# Lipids of wild-type mouse ear skin at 8 weeks of age (positive-ion LC-MS) [1-174 of 348]

Ears were collected whole from 8-week-old wild-type mice, pulverized and extracted with methanol and chloroform. The extract was analysed by untargeted reversed-phase LC-MS/MS in positive ion mode, which captures phospholipids, sphingomyelins, glycerolipids and cholesteryl esters. The animals were age-matched controls for Spade mice, which develop dermatitis from about this age.

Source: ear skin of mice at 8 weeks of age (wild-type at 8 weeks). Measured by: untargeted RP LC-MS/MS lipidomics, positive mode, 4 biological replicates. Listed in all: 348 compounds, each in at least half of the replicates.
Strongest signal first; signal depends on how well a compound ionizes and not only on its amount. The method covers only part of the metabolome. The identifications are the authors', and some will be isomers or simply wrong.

| rank | molecule | seen in |
| --- | --- | --- |
| 1 | TG 48:3 | 4/4 |
| 2 | TG 16:1_16:1_18:1 | 4/4 |
| 3 | TG 16:0_18:1_18:2 | 4/4 |
| 4 | TG 16:0_16:1_18:1 | 4/4 |
| 5 | TG 16:1_18:1_18:2 | 4/4 |
| 6 | TG 16:0_16:1_16:1 | 4/4 |
| 7 | TG 16:0_18:1_18:1 | 4/4 |
| 8 | TG 18:1_18:1_18:2 | 4/4 |
| 9 | TG 18:1_18:1_18:1 | 4/4 |
| 10 | TG 46:3 | 4/4 |
| 11 | TG 16:1_16:1_18:2 | 4/4 |
| 12 | TG 18:1_18:2_18:2 | 4/4 |
| 13 | TG 46:2 | 4/4 |
| 14 | TG 48:1 | 4/4 |
| 15 | TG 16:0_16:0_18:1 | 4/4 |
| 16 | PC 16:0_18:1 | 4/4 |
| 17 | PC 16:0_18:2 | 4/4 |
| 18 | TG 48:4 | 4/4 |
| 19 | TG 14:0_16:0_16:1 | 4/4 |
| 20 | PC 18:1_18:2 | 4/4 |
| 21 | TG 44:2 | 4/4 |
| 22 | TG 18:0_18:1_18:1 | 4/4 |
| 23 | TG 18:2_18:2_18:2 | 4/4 |
| 24 | PC 16:0_22:6 | 4/4 |
| 25 | PC 16:0_16:0 | 4/4 |
| 26 | TG 16:1_16:1_18:3 | 4/4 |
| 27 | SM 34:1;O2 | 4/4 |
| 28 | PC 18:1_18:1 | 4/4 |
| 29 | TG 18:1_18:2_20:1 | 4/4 |
| 30 | PC 16:0_16:1 | 4/4 |
| 31 | PC 16:0_20:4 | 4/4 |
| 32 | TG 44:1 | 4/4 |
| 33 | TG 16:0_18:0_18:1 | 4/4 |
| 34 | TG 16:1_17:1_18:1 | 4/4 |
| 35 | TG 18:1_18:2_20:2 | 4/4 |
| 36 | TG 44:3 | 4/4 |
| 37 | TG 16:1_16:1_17:1 | 4/4 |
| 38 | PC 18:0_18:1 | 4/4 |
| 39 | TG 16:0_18:1_22:4 | 4/4 |
| 40 | TG 18:1_18:1_20:1 | 4/4 |
| 41 | PC 16:1_16:1 | 4/4 |
| 42 | TG 17:1_18:1_18:1 | 4/4 |
| 43 | PC 18:2_18:2 | 4/4 |
| 44 | TG 16:0_17:1_18:1 | 4/4 |
| 45 | PC 18:0_22:6 | 4/4 |
| 46 | TG 15:0_16:1_18:1 | 4/4 |
| 47 | PC 18:0_20:4 | 4/4 |
| 48 | PC 16:1_18:2 | 4/4 |
| 49 | TG 16:1_16:1_22:6 | 4/4 |
| 50 | TG 47:3 | 4/4 |
| 51 | TG 47:2 | 4/4 |
| 52 | TG 16:1_16:1_20:5 | 4/4 |
| 53 | TG 16:1_18:2_18:3 | 4/4 |
| 54 | LPC 16:0 | 4/4 |
| 55 | TG 46:4 | 4/4 |
| 56 | PC 18:1_20:4 | 4/4 |
| 57 | TG 16:1_18:1_22:6 | 4/4 |
| 58 | PE P-16:0/20:4 | 4/4 |
| 59 | SM 42:1;O2 | 4/4 |
| 60 | PE 18:1_18:1 | 4/4 |
| 61 | TG 18:2_18:2_18:3 | 4/4 |
| 62 | LPC 24:0 | 4/4 |
| 63 | TG 16:0_16:1_22:6 | 4/4 |
| 64 | TG 17:1_18:1_18:2 | 4/4 |
| 65 | PC 24:0_18:2 | 4/4 |
| 66 | PE 18:0_20:4 | 4/4 |
| 67 | DG 34:2 | 4/4 |
| 68 | TG 16:1_18:2_22:6 | 4/4 |
| 69 | TG 16:0_16:1_20:5 | 4/4 |
| 70 | TG 42:2 | 4/4 |
| 71 | TG 18:1_18:2_20:4 | 4/4 |
| 72 | PC 24:0_18:1 | 4/4 |
| 73 | PE 18:1_18:2 | 4/4 |
| 74 | TG 42:1 | 4/4 |
| 75 | PE P-16:0/22:5 | 4/4 |
| 76 | TG 17:0_18:1_18:1 | 4/4 |
| 77 | SM 36:1;O2 | 4/4 |
| 78 | TG 46:0 | 4/4 |
| 79 | TG 48:5 | 4/4 |
| 80 | TG 16:1_17:1_18:2 | 4/4 |
| 81 | CE 22:1 | 4/4 |
| 82 | SM 42:3;O2 | 4/4 |
| 83 | LPC 18:0 | 4/4 |
| 84 | TG 16:0_18:1_22:6 | 4/4 |
| 85 | TG 18:2_18:2_22:6 | 4/4 |
| 86 | PE 18:0_22:6 | 4/4 |
| 87 | PC 33:1 | 4/4 |
| 88 | PE P-38:6 | 4/4 |
| 89 | SM 14:0;O2/19:1 | 4/4 |
| 90 | PE 18:1_22:6 | 4/4 |
| 91 | SM 40:1;O2 | 4/4 |
| 92 | PE P-18:0/20:4 | 4/4 |
| 93 | PC 20:1_18:2 | 4/4 |
| 94 | TG 18:1_18:2_20:3 | 4/4 |
| 95 | PC 14:0_16:0 | 4/4 |
| 96 | TG 18:1_18:2_22:6 | 4/4 |
| 97 | CE 20:0 | 4/4 |
| 98 | PS 18:0_18:2 | 4/4 |
| 99 | PS 36:2 | 4/4 |
| 100 | DG 36:3 | 4/4 |
| 101 | PC 40:8 | 4/4 |
| 102 | PC 18:1_22:6 | 4/4 |
| 103 | TG 16:0_18:2_22:6 | 4/4 |
| 104 | PE 18:0_18:2 | 4/4 |
| 105 | TG 15:0_16:0_18:1 | 4/4 |
| 106 | DG 34:1 | 4/4 |
| 107 | TG 16:0_18:1_22:1 | 4/4 |
| 108 | TG 16:0_18:1_22:5 | 4/4 |
| 109 | TG 18:1_18:1_19:1 | 4/4 |
| 110 | PE 16:0_22:6 | 4/4 |
| 111 | PC 18:2_20:4 | 4/4 |
| 112 | PS 18:0_18:1 | 4/4 |
| 113 | PC 15:0_18:2 | 4/4 |
| 114 | DG 32:1 | 4/4 |
| 115 | PC 22:0_18:1 | 4/4 |
| 116 | TG 18:1_18:1_22:6 | 4/4 |
| 117 | TG 16:0_17:0_18:1 | 4/4 |
| 118 | TG 18:1_18:2_19:1 | 4/4 |
| 119 | PC 17:1_18:1 | 4/4 |
| 120 | PE 18:1_20:4 | 4/4 |
| 121 | DG 36:2 | 4/4 |
| 122 | PE 18:0_18:1 | 4/4 |
| 123 | TG 16:1_16:1_17:2 | 4/4 |
| 124 | PE 16:0_18:1 | 4/4 |
| 125 | PC P-36:4 | 4/4 |
| 126 | PC 16:0_18:0 | 4/4 |
| 127 | PE P-18:0/18:1 | 4/4 |
| 128 | TG 42:3 | 4/4 |
| 129 | TG 44:0 | 4/4 |
| 130 | TG 18:1_20:1_20:1 | 4/4 |
| 131 | TG 18:1_18:2_22:1 | 4/4 |
| 132 | PC 15:0_16:0 | 4/4 |
| 133 | DG 32:2 | 4/4 |
| 134 | PC 38:7 | 4/4 |
| 135 | SM 38:1;O2 | 4/4 |
| 136 | PC P-34:0 | 4/4 |
| 137 | TG 48:0 | 3/4 |
| 138 | PS 18:0_22:6 | 4/4 |
| 139 | TG 18:2_18:2_22:1 | 4/4 |
| 140 | PC 18:2_20:2 | 4/4 |
| 141 | PC 36:5 | 4/4 |
| 142 | CE 20:1 | 4/4 |
| 143 | PC 17:0_18:1 | 4/4 |
| 144 | CE 18:1 | 4/4 |
| 145 | TG 42:0 | 4/4 |
| 146 | TG 14:1_16:1_22:6 | 4/4 |
| 147 | TG 45:2 | 4/4 |
| 148 | CAR 16:0 | 4/4 |
| 149 | PE P-18:0/22:6 | 4/4 |
| 150 | PC P-36:3 | 4/4 |
| 151 | TG 47:1 | 4/4 |
| 152 | PC 23:0_18:1 | 4/4 |
| 153 | PC 22:0_18:2 | 4/4 |
| 154 | PC 17:1_18:2 | 4/4 |
| 155 | PC 18:0_20:3 | 4/4 |
| 156 | PE 16:1_18:1 | 4/4 |
| 157 | PS 18:0_20:4 | 4/4 |
| 158 | DG 36:4 | 4/4 |
| 159 | PC 14:0_16:1 | 4/4 |
| 160 | PE 16:0_18:2 | 4/4 |
| 161 | SM 41:1;O2 | 4/4 |
| 162 | TG 16:0_18:1_20:0 | 4/4 |
| 163 | SM 41:2;O2 | 4/4 |
| 164 | PC P-38:4 | 4/4 |
| 165 | CAR 18:1 | 4/4 |
| 166 | DG 38:4 | 4/4 |
| 167 | TG 16:1_18:3_22:6 | 4/4 |
| 168 | PC 20:0_18:2 | 4/4 |
| 169 | PC 38:2 | 4/4 |
| 170 | TG 17:1_17:2_19:2 | 4/4 |
| 171 | TG 40:0 | 4/4 |
| 172 | TG 16:0_16:0_22:6 | 4/4 |
| 173 | TG 18:2_18:3_22:6 | 4/4 |
| 174 | TG 14:0_18:3_22:6 | 4/4 |

Triacylglycerols with palmitoleate, oleate and linoleate chains occupy nearly all of the top positions, reflecting fat and sebaceous lipid in the ear. The most abundant membrane lipids are phosphatidylcholines, led by PC 16:0_18:1 and PC 16:0_18:2.